# LOC100067869 Haptoglobin in Equus caballus

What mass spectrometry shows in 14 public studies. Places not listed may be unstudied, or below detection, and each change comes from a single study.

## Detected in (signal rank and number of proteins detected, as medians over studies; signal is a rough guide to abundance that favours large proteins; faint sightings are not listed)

- endometrium | #22 of 2000 (1 study)
- blood plasma | #8 of 110 (2 studies)
- right atrium | #72 of 3000 (1 study)
- left atrium | #74 of 2800 (2 studies, 55 to 93)
- dental pulp | #45 of 880 (1 study)
- peritoneal fluid | #18 of 100 (1 study)
- common digital extensor tendon | #110 of 3800 (1 study)
- superficial digital flexor tendon | #140 of 4600 (1 study)
- deep digital flexor tendon | #130 of 3900 (1 study)
- articular cartilage | #140 of 3000 (1 study)
- left ventricle | #180 of 2700 (1 study)
- uterine fluid | #84 of 360 (1 study)
- synovial fluid | #100 of 420 (2 studies, 15 to 190)
- blood serum | #41 of 66 (1 study)
- seminal plasma | #170 of 550 (1 study)

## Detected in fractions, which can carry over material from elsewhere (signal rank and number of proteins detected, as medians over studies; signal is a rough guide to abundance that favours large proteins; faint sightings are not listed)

- blood plasma, depleted of abundant proteins | #19 of 930 (1 study)